## Mus musculus Utrophin (Utrn)

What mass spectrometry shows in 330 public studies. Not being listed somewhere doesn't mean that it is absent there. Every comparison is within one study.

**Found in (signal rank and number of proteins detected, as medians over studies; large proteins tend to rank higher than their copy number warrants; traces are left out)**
- forebrain — no. 77 of 7600 (1 study)
- lung fibroblasts — no. 75 of 7100 (1 study)
- bEnd.3 cells — no. 78 of 5600 (1 study)
- aortic arch — no. 46 of 1700 (1 study)
- KP-1 cells — no. 68 of 3600 (1 study)
- cortical astrocytes — no. 100 of 6500 (1 study)
- KPK cells — no. 77 of 3700 (1 study)
- podocytes — no. 99 of 5500 (2 studies, 55 to 140)
- glomeruli — no. 150 of 9700 (1 study)
- alveolar type 2 cells — no. 93 of 3700 (1 study)
- MH22a cells — no. 150 of 6300 (1 study)
- liver sinusoidal endothelial cells — no. 170 of 6500 (1 study)
- ML-1 cells — no. 190 of 7000 (1 study)
- tendon — no. 120 of 2300 (1 study)
- glomerular endothelial cells — no. 160 of 4000 (1 study)
- Th17 cells — no. 220 of 6000 (1 study)
- brain endothelial cells — no. 210 of 3100 (7 studies, 50 to 1000)
- TtT/GF cells — no. 170 of 2000 (1 study)
- skin fibroblasts — no. 290 of 5400 (1 study)
- B16 cells — no. 340 of 5600 (1 study)
- mesangial cells — no. 270 of 3500 (1 study)
- kidney glomerulus — no. 440 of 8800 (1 study)
- liver endothelial cells — no. 330 of 4100 (1 study)
- fibroblasts — no. 440 of 6400 (2 studies, 55 to 820)
- aorta — no. 320 of 3200 (4 studies, 110 to 970)
- left atrium — no. 430 of 5500 (1 study)
- NSC-34 cells — no. 480 of 6300 (1 study)
- lung — no. 460 of 5800 (13 studies, middle half 120 to 950)
- right atrium — no. 470 of 5500 (1 study)
- NCU10K cells — no. 440 of 3600 (1 study)
- lacrimal gland — no. 280 of 1500 (1 study)
- glomerulus — no. 550 of 5300 (2 studies, 220 to 880)
- spinal cord neural stem cells — no. 580 of 5400 (1 study)
- type II pneumocytes — no. 320 of 1600 (1 study)
- LLC cells — no. 600 of 5500 (1 study)
- brown adipose tissue — no. 420 of 2600 (5 studies, 92 to 950)
- thoracic aorta — no. 590 of 4400 (2 studies, 500 to 680)
- N9 microglia — no. 710 of 6300 (1 study)
- gonadal adipose tissue — no. 750 of 6400 (1 study)
- iKras PDAC cells — no. 670 of 5100 (1 study)
- mIMCD-3 cells — no. 640 of 4700 (1 study)
- reprogrammed hepatocytes — no. 600 of 3800 (1 study)
- kidney — no. 780 of 6200 (10 studies, middle half 570 to 1500)
- cerebral microvessels — no. 480 of 2300 (1 study)
- embryonic fibroblasts — no. 800 of 6400 (12 studies, middle half 440 to 1200)
- subcutaneous white adipose tissue — no. 780 of 6100 (1 study)
- skeletal muscle endothelial cells — no. 290 of 810 (1 study)
- superior mesenteric artery — no. 510 of 2400 (1 study)
- hepatocytes — no. 870 of 7100 (2 studies, 240 to 1500)
- gonadal white adipocytes — no. 910 of 7600 (1 study)
- heart endothelial cells — no. 300 of 820 (1 study)
- lung endothelial cells — no. 320 of 900 (1 study)
- LM3 cells — no. 820 of 5800 (1 study)
- hepatoma cells — no. 1000 of 8600 (1 study)
- nucleus pulposus — no. 740 of 4300 (1 study)
- lymph node T cells — no. 960 of 7000 (1 study)
- pancreas — no. 870 of 5300 (2 studies, 250 to 1500)
- ear dermis — no. 540 of 2000 (1 study)
- circle of Willis — no. 780 of 4000 (1 study)
- adipose tissue — no. 1100 of 6500 (1 study)
- MIN6 cells — no. 1100 of 5600 (2 studies, 690 to 1400)
- cancer-associated fibroblasts — no. 1100 of 5500 (1 study)
- left ventricle — no. 1000 of 4900 (2 studies, 740 to 1300)
- back skin dermis — no. 650 of 1900 (1 study)
- skin — no. 1100 of 5400 (2 studies, 500 to 1800)
- kidney medullary cells — no. 990 of 4200 (1 study)
- thalamus — no. 1500 of 8800 (1 study)
- right ventricle — no. 1100 of 5000 (2 studies, 860 to 1300)
- forepaw — no. 970 of 3500 (1 study)
- spleen — no. 1400 of 7000 (6 studies, 440 to 3400)
- Hoxb8-derived neutrophils — no. 1100 of 3900 (1 study)
- stomach — no. 1500 of 7700 (3 studies, 1300 to 1700)
- liver — no. 1300 of 5200 (40 studies, middle half 530 to 2200)
- primary myoblasts — no. 1300 of 5000 (2 studies, 1000 to 1500)
- back skin — no. 1100 of 3600 (1 study)
- soleus muscle — no. 1300 of 5000 (3 studies, 1000 to 2200)
- rectus femoris muscle — no. 980 of 2700 (1 study)
- proximal colon — no. 1500 of 5900 (1 study)
- C2C12 cells — no. 1500 of 6100 (2 studies, 1400 to 1600)
- Hoxb8 progenitor cells — no. 1300 of 4800 (1 study)
- bone marrow neutrophils — no. 1200 of 3800 (2 studies, 830 to 1600)
- heart — no. 1200 of 3900 (23 studies, middle half 630 to 1600)
- ileum — no. 1200 of 3800 (2 studies, 940 to 1500)
- pancreatic ductal adenocarcinoma xenograft (Homo sapiens with Mus musculus) — no. 1000 of 2800 (1 study)
- gastrocnemius muscle — no. 1400 of 4700 (2 studies, 1200 to 1500)
- somites — no. 1700 of 7500 (1 study)
- CD4+ T cells — no. 1700 of 7100 (6 studies, 570 to 2500)
- Th2 cells — no. 1700 of 7200 (2 studies, 1100 to 2400)
- distal colon — no. 1600 of 6000 (1 study)
- head — no. 1600 of 5800 (1 study)
- bone marrow inflammatory monocytes — no. 1800 of 6700 (1 study)
- muscle — no. 1300 of 3500 (1 study)
- cerebrospinal fluid — no. 1200 of 2800 (1 study)
- blood progenitor cells — no. 2100 of 8300 (1 study)
- pancreatic islets — no. 1800 of 5900 (3 studies, 700 to 2100)
- quadriceps muscle — no. 1600 of 4200 (2 studies)
- posterior presomitic mesoderm — no. 2100 of 7400 (1 study)
- large intestine — no. 2100 of 7300 (1 study)
- lung neutrophils — no. 1600 of 4000 (2 studies, 1400 to 1700)
- intestine — no. 1900 of 6000 (4 studies, 1100 to 2800)
- kidney (Mus musculus with Mouse kidney parvovirus) — no. 1100 of 2100 (1 study)
- anterior presomitic mesoderm — no. 2200 of 7500 (1 study)
- brain — no. 2000 of 6000 (19 studies, middle half 1100 to 3900)
- spinal cord stem cell cultures — no. 1800 of 4900 (1 study)
- spleen T cells — no. 1500 of 3300 (1 study)
- CD8+ T cells — no. 2100 of 6900 (6 studies, 120 to 3300)
- bone marrow — no. 2200 of 7600 (2 studies, 1600 to 2900)
- prefrontal cortex — no. 2100 of 6300 (2 studies, 1600 to 2500)
- small intestine epithelium — no. 1800 of 4900 (1 study)
- T cells — no. 1900 of 5100 (2 studies, 1600 to 2100)
- skeletal muscle — no. 1600 of 3700 (6 studies, 480 to 2400)
- colon — no. 1500 of 3300 (6 studies, 660 to 1800)
- pulmonary artery smooth muscle cells — no. 1300 of 2200 (1 study)
- abscess interface (Mus musculus with Staphylococcus aureus) — no. 1300 of 2200 (1 study)
- preosteoclasts — no. 2100 of 5600 (1 study)
- cortico-hippocampal neurons — no. 1700 of 4000 (1 study)
- naive CD8+ T cells — no. 1900 of 4700 (2 studies, 1800 to 2100)
- small intestine — no. 2000 of 5200 (1 study)
- astrocytes — no. 2200 of 6200 (1 study)
- embryo — no. 2100 of 5700 (1 study)
- cardiomyocytes — no. 2100 of 5500 (1 study)
- testis — no. 2200 of 5900 (5 studies, 1000 to 3000)
- bone marrow-derived macrophages — no. 2300 of 6100 (3 studies, 820 to 4000)
- cecal submucosal edema — no. 1300 of 2100 (1 study)
- naive CD4+ T cells — no. 1700 of 3100 (1 study)
- AML cells — no. 2300 of 5600 (1 study)
- femur — no. 2400 of 6200 (1 study)
- pluripotent stem cells — no. 2600 of 7000 (1 study)
- B cells — no. 2600 of 7500 (1 study)
- Pfa1 cells — no. 2000 of 4100 (1 study)
- blood myeloid cells — no. 2400 of 6000 (1 study)
- forearm bone — no. 2500 of 6400 (1 study)
- mast cells — no. 2500 of 6600 (1 study)
- AML12 cells — no. 2000 of 3900 (2 studies, 1500 to 2400)
- 3T3-L1 adipocytes — no. 1700 of 3000 (1 study)
- peritoneal mast cells — no. 2200 of 4700 (1 study)
- RAW264.7 cells — no. 1700 of 2800 (1 study)
- CGR8 cells — no. 2500 of 6000 (1 study)
- pelvis — no. 2600 of 6100 (1 study)
- gastruloids — no. 2300 of 5000 (1 study)
- thymus — no. 3000 of 8000 (1 study)
- cortical cultures — no. 2200 of 4200 (1 study)
- embryonic stem cells — no. 2400 of 5000 (13 studies, middle half 1800 to 3000)
- lineage-negative bone marrow cells — no. 2200 of 4000 (1 study)
- intestinal crypts — no. 2300 of 4100 (1 study)
- heart infarct border zone — no. 2000 of 2900 (1 study)
- cerebral cortex — no. 2700 of 5600 (4 studies, 1100 to 3300)
- pancreatic cancer cells — no. 3100 of 7100 (1 study)
- cytotoxic T cells — no. 3000 of 6700 (4 studies, 2400 to 3200)
- peritoneal exudate cells — no. 2700 of 4700 (1 study)
- bone marrow monocytes — no. 2600 of 4100 (1 study)
- pancreatic epithelial cells — no. 3000 of 5400 (1 study)
- cortical cultures (Mus musculus with Human alphaherpesvirus 1) — no. 2700 of 4100 (1 study)
- hippocampus — no. 3400 of 6700 (10 studies, middle half 1500 to 3500)
- kidney tubules — no. 3400 of 6100 (2 studies, 2900 to 4000)
- striatum — no. 3700 of 7200 (2 studies, 3200 to 4200)
- retina — no. 3500 of 5800 (1 study)
- primary neurons — no. 4400 of 9200 (1 study)
- intestinal epithelial cells — no. 3900 of 7300 (1 study)
- peritoneal macrophages — no. 3900 of 6800 (1 study)
- midbrain — no. 3500 of 5100 (1 study)
- cortical neurons — no. 4300 of 7700 (2 studies, 4000 to 4600)
- IMG microglial cells — no. 4500 of 7700 (2 studies, 3600 to 5400)
- cultured microglia — no. 4400 of 7000 (1 study)
- hypothalamus — no. 4200 of 6300 (3 studies, 3400 to 4400)
- cortex — no. 4500 of 6700 (1 study)
- BV-2 cells — no. 5500 of 8100 (1 study)

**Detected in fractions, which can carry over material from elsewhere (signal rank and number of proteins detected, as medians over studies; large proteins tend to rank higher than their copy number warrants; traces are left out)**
- primary myoblasts, cytoplasm — no. 200 of 3800 (1 study)
- MC3T3-E1 cells, matrix vesicles — no. 130 of 1600 (1 study)
- lung, soluble fraction — no. 170 of 1900 (1 study)
- epiblast stem cells, chromatin — no. 260 of 4000 (1 study)
- lung, insoluble fraction — no. 180 of 2000 (1 study)
- pancreas, soluble fraction — no. 270 of 4000 (1 study)
- spinal cord, insoluble fraction — no. 280 of 3800 (1 study)
- liver, extracellular matrix — no. 320 of 2800 (1 study)
- embryonic fibroblasts, membranes — no. 360 of 3700 (1 study)
- early differentiated embryonic stem cells, chromatin — no. 390 of 4200 (1 study)
- 9091 pancreatic cancer cells, culture medium — no. 320 of 2700 (1 study)
- embryonic fibroblasts, chromatin gradient fraction 5 — no. 150 of 570 (1 study)
- E0771 LM2 cells, plasma membrane — no. 400 of 3300 (1 study)
- heart left ventricle, soluble fraction — no. 440 of 3800 (1 study)
- gonadal white adipocytes, culture medium — no. 630 of 6900 (1 study)
- lung, nuclear extract — no. 660 of 7400 (1 study)
- gastrocnemius muscle, soluble fraction — no. 520 of 4300 (1 study)
- urinary bladder, integral membranes — no. 350 of 1800 (1 study)
- tail tendon, high salt/SDS extract — no. 310 of 1100 (1 study)
- tail tendon, soluble fraction — no. 460 of 2600 (1 study)
- iKras PDAC cells, RNA-bound proteins (OOPS interface) — no. 540 of 2200 (1 study)
- spleen, integral membranes — no. 580 of 2200 (1 study)
- brain endothelial cells, extracellular vesicles — no. 900 of 4900 (1 study)
- brain microvessels, microvascular fragments — no. 1200 of 9100 (1 study)
- cerebral cortex, synaptoneurosomes — no. 1300 of 8600 (1 study)
- mesothelial cells, membranes — no. 1100 of 6000 (1 study)
- liver, post-nuclear supernatant — no. 900 of 3800 (1 study)
- small intestinal epithelial cells, membranes — no. 1300 of 6400 (1 study)
- cancer-associated fibroblasts, culture medium — no. 960 of 3400 (1 study)
- C2C12 cells, nucleus — no. 1300 of 5800 (1 study)
- C2C12 cells, cytoplasm — no. 1500 of 6900 (1 study)
- liver, nuclear extract — no. 1500 of 6500 (1 study)
- pluripotent stem cells, chromatin — no. 1600 of 5600 (1 study)
- kidney, nuclear extract — no. 1900 of 7200 (1 study)

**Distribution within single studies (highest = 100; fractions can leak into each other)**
- left atrium 100, right atrium 92, left ventricle 57, right ventricle 48
- podocytes 100, glomerular endothelial cells 33, mesangial cells 26
- lung 100, gonadal adipose tissue 96, subcutaneous white adipose tissue 88, stomach 47, down to brain 11

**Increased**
- TLR9 ligand added vs none, in wild-type B cells stimulated with anti-IgM and anti-CD40 — splenic CD23+ B cells from mice, purified and stimulated in vitro — 1.7× (n=4)
- TLR9 ligand added vs none, in Rock1 knockout B cells stimulated with anti-IgM and anti-CD40 — splenic CD23+ B cells from mice, purified and stimulated in vitro — 1.8× (n=4)
- mTOR inhibitor (5 days) vs normal E4.5 — single pre-implantation mouse embryos — 2.4× (n=4)
- 4 weeks vs 1 week of age — brain of C57BL/6J mice — 1.6× (n=9)
- Ant2 knockout vs wild type — CD8 T cells from spleen of mice — quantified only in Ant2 knockout (n=5)
- Beng50 vs untreated, wild-type cells — cultured mouse cells with wild-type ZNG1 — 1.8× (n=4)
- serum/LIF steady state vs 2iL ground state — mouse E14Tg2a embryonic stem cells — 2.1× (n=3)
- 2iL to serum/LIF for 7 days vs 2iL — mouse E14Tg2a embryonic stem cells — 1.7× (n=3)
- CHIR99021 only (PD0325901 withdrawn) for 3 days vs 2iL — mouse E14Tg2a embryonic stem cells — 1.5× (n=3)
- PD0325901 only (CHIR99021 withdrawn) for 3 days vs 2iL — mouse E14Tg2a embryonic stem cells — 1.7× (n=3)
- XO vs XX wild type — female 1.8 XX mouse embryonic stem cells — 1.6× (n=6)
- day 4 neutrophils vs day 0 progenitors, control cells — neutrophils differentiated from mouse Hoxb8 cells for 4 days vs mouse Hoxb8 cell-derived progenitors, before differentiation — 1.5× (n=3)
- Pkd1nl/nl vs wild type — extracted fraction of kidneys from mice — 5.3× (n=4)
- high-fat diet vs regular chow diet, 6 months — liver of Ldlr-deficient mice — 1.9× (n=6)
- day 21 vs day 7 of osteogenic differentiation — matrix vesicles isolated from extracellular matrix of MC3T3-E1 mouse osteoblast cultures — 1.4× (n=3)
- 8F mini-oocytes (day 21) vs in vivo fully grown oocytes — oocyte-like cells (mini-oocytes) induced in culture from mouse embryonic stem cells vs fully grown oocytes collected from ovaries of mice — 1.8× (n=3)
- ERK inhibitor (24 h) vs DMSO — primary myoblasts isolated from mouse gastrocnemius muscle and expanded in culture — 2.6× (n=3)
- CAG-TFAM overexpression vs control — skeletal muscle of C57BL/6N mice — 1.7× (n=4)
- 4 weeks vs 1 week of age — spleen of C57BL/6J mice — 1.5× (n=10)

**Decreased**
- trametinib plus nintedanib (3 days) vs untreated — secreted proteins in concentrated culture supernatant of mouse 9091 pancreatic cancer cells — 2.1× (n=3)
- trametinib plus nintedanib (7 days) vs untreated — secreted proteins in concentrated culture supernatant of mouse 9091 pancreatic cancer cells — 1.5× (n=3)
- Eif4a1 knockout vs wild type — splenic B cells from Cd23-cre mice activated for 24 h on CD40L-expressing feeder cells with IL-4 — 6.6× (n=3)
- angiotensin II infusion vs saline — aorta segments of adult male Apoe-/- mice — 1.7× (n=48)
- angiotensin II infusion vs saline — aorta segments of adult male Ldlr-/- mice — 1.5× (n=48)
- high-fat diet vs regular chow diet, 6 months — aorta of Ldlr-deficient mice — 1.5× (n=4)
- activated vs naive — primary B cells from mouse lymph nodes — 2.4× (n=3)
- LPS and IL-4 (24 h) vs naive — CD19+ B cells sorted from lymph nodes of adult C57BL/6 mice — 1.9× (n=3)
- anti-CD40 (40 h) vs naive — B cells purified from lymph nodes of adult C57BL/6 mice — 1.6× (n=3)
- anti-IgM (40 h) vs naive — B cells purified from lymph nodes of adult C57BL/6 mice — 10× (n=3)
- day 3 vs day 0 of reprogramming, wild-type — mouse embryonic fibroblasts and early iPSC colonies during reprogramming with Yamanaka factors — 1.7× (n=3)
- day 3 vs day 0 of reprogramming, CYLD-deficient — mouse embryonic fibroblasts and early iPSC colonies during reprogramming with Yamanaka factors — 1.7× (n=3)
- 48 h of epiblast-like cell induction vs untreated — mouse embryonic stem cells (E14TG2a) differentiated towards epiblast-like cells — 1.6× (n=4)
- 48 h vs 0 h — mouse embryonic stem cell-derived gastruloids — 1.9× (n=3)
- 72 h vs 0 h — mouse embryonic stem cell-derived gastruloids — 1.6× (n=3)
- medium from Atg7 knockout adipocytes vs medium from wild type adipocytes, both on high-fat diet — medium conditioned for 24 h by gonadal white adipose tissue adipocytes from high-fat-diet-fed mice — 3.3× (n=4)
- hypoxia (10% O2) 24 h vs normoxia — mouse HL-1 cardiomyocyte cells — 1.8× (n=3)
- hypoxia (10% O2) 48 h vs normoxia — mouse HL-1 cardiomyocyte cells — 1.6× (n=3)
- bleomycin vs saline, in Vcan heterozygous mice — lung tissue of mice — 1.7× (n=3)
- 4F mini-oocytes (day 21) vs in vivo fully grown oocytes — oocyte-like cells (mini-oocytes) induced in culture from mouse embryonic stem cells vs fully grown oocytes collected from ovaries of mice — 1.7× (n=3)
- Oat knockout vs heterozygous — retina of Oat mutant mouse line — 2.4× (n=4)

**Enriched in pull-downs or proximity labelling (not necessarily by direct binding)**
- BirA*-LSD1 pull-down vs BirA*-NLS, before retinoic acid — streptavidin pull-downs from mouse embryonic stem cells stably expressing BirA* fusion proteins — 8.8× (n=4)
- PSD95-TurboID in stratum oriens vs control TurboID — biotinylated proteins captured from hippocampal CA1 of mice — 2.3× (n=4)
- BirA*-LPP proximity labelling vs BirA* alone — streptavidin pull-downs of biotinylated proteins from mouse im-PSC-C2 pancreatic fibroblasts — 3.3× (n=3)
- BirA*-β-Pix proximity labelling vs BirA* control — streptavidin pull-downs of biotinylated proteins from mouse im-PSC-C2 pancreatic fibroblasts — 2.4× (n=3)
- BirA*-α-parvin proximity labelling vs BirA* control — streptavidin pull-downs of biotinylated proteins from mouse im-PSC-C2 pancreatic fibroblasts — 2.6× (n=3)
- BirA*-ponsin proximity labelling vs BirA* alone — streptavidin pull-downs of biotinylated proteins from mouse im-PSC-C2 pancreatic fibroblasts — 3.6× (n=3)
- BirA*-TRIP6 proximity labelling vs BirA* alone — streptavidin pull-downs of biotinylated proteins from mouse im-PSC-C2 pancreatic fibroblasts — 2.4× (n=3)
- TRF2 ChIP vs IgG ChIP — ChIP pull-downs of crosslinked chromatin from mouse liver — 3.2× (n=4)
- BMAL1 pull-down vs IgG control, ZT4 — chromatin immunoprecipitates from formaldehyde-crosslinked lung of C57BL/6N mice — 2.5× (n=3)
- GFP-liprin-α1 pull-down vs GFP alone, basal glucose — anti-GFP pull-downs from mouse MIN6 cells expressing GFP-liprin-α1 vs anti-GFP pull-downs from mouse MIN6 cells expressing GFP — quantified only in Liprin basal (n=3)
- FLAG-Egr1-uORF pull-down vs NIF control pull-down, without cLTP — anti-FLAG pull-downs from cultured mouse primary neurons — 6.6× (n=3)
- R4 peptide pull-down vs N4 control peptide pull-down — pull-downs with biotinylated peptides from sciatic nerve axoplasm of mice — 5.3× (n=3)
- Hic-5-BirA* pull-down vs BirA* empty vector pull-down — streptavidin pull-downs of nuclear fractions from mouse squamous cell carcinoma cells expressing FAK — 3.4× (n=3)

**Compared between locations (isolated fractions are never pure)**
- brain capillary fraction vs whole brain lysate — Mus musculus — 4.8× higher (n=4)
- isolated brain endothelial cells vs full brain tissue — Mus musculus — 19× higher (n=4)
- cerebellum vs frontal cortex — Mus musculus — 1.6× higher (n=8)
- hippocampus vs cerebral cortex — Mus musculus — 1.7× higher (n=16)
- kidney vs brain — Mus musculus — 1.7× higher (n=2)
- kidney vs brain — Mus musculus — 1.6× higher (n=2)
- kidney vs liver, ZT10 — Mus musculus nuclear extract — 1.7× lower (n=3)
- left atrium vs left ventricle — heart tissue of mice — 1.7× higher (n=3)
- lobule layer 8 vs lobule layer 1 — hepatocytes sorted by CD73 and E-cadherin from mouse liver — 1.9× lower (n=5)
- liver vs brain — Mus musculus — 1.7× higher (n=2)
- liver vs brain — Mus musculus — 1.6× higher (n=2)
- lung vs liver, ZT7 — Mus musculus nuclear extract — 2.5× higher (n=3)
- lung vs liver, ZT10 — Mus musculus nuclear extract — 5.2× higher (n=3)
- podocytes vs endothelial cells — Mus musculus — 3× higher (n=5)
- right atrium vs right ventricle — heart tissue of mice — 1.9× higher (n=3)

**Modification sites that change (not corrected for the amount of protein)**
- S1405 phosphorylation (E9Q6R7): 1-NM-PP1 vs DMSO pretreatment, both with 4OHT induction — Erk1-knockout, Erk2-null mouse embryonic stem cells expressing analogue-sensitive Erk2 Q103A and inducible cRAF-ErT2 — 1.9× lower (n=3)
- S1405 phosphorylation (E9Q6R7): pilocarpine-induced status epilepticus vs mock treatment, both 4 h after, diazepam given to both — hippocampus of adult male C57BL/6N mice — 1.3× higher (n=4)
- S2213 phosphorylation (E9Q6R7): dexamethasone vs untreated, both unstimulated — mouse 3T3-L1 adipocytes differentiated in culture — 1.8× higher (n=4)
- S3295 phosphorylation (E9Q6R7): insulin (100 nM, 10 min) vs no insulin, in control cells — mouse 3T3-L1 adipocytes differentiated in culture — 7.5× higher (n=6)
- S3295 phosphorylation (E9Q6R7): insulin (100 nM, 10 min) vs no insulin, in chronic insulin-treated cells — mouse 3T3-L1 adipocytes differentiated in culture — 2.8× higher (n=4)
- S3295 phosphorylation (E9Q6R7): insulin (100 nM, 10 min) vs no insulin, in TNF-treated cells — mouse 3T3-L1 adipocytes differentiated in culture — 5.3× higher (n=4)
- S3295 phosphorylation (E9Q6R7): insulin (100 nM, 10 min) vs no insulin, in MPQ-treated cells — mouse 3T3-L1 adipocytes differentiated in culture — 5.9× higher (n=4); this study has 5 more such comparisons
- S3295 phosphorylation (E9Q6R7): HBSS starvation (1 h) vs fed DMEM, in ULK1-re-expressing cells — ULK1/ULK2 double knockout mouse embryonic fibroblasts — 1.8× lower (n=5)
- S829 phosphorylation (E9Q6R7): HBSS starvation (1 h) vs fed DMEM, in ULK1-re-expressing cells — ULK1/ULK2 double knockout mouse embryonic fibroblasts — 1.6× lower (n=5)
- S933 phosphorylation (E9Q6R7): TNF vs untreated, both insulin-stimulated — mouse 3T3-L1 adipocytes differentiated in culture — 1.5× lower (n=4)
- S933 phosphorylation (E9Q6R7): quizartinib (24 h) vs untreated — mouse Ba/F3 cells expressing FLT3-ITD with the insertion in the juxtamembrane domain — 2.3× higher (n=4)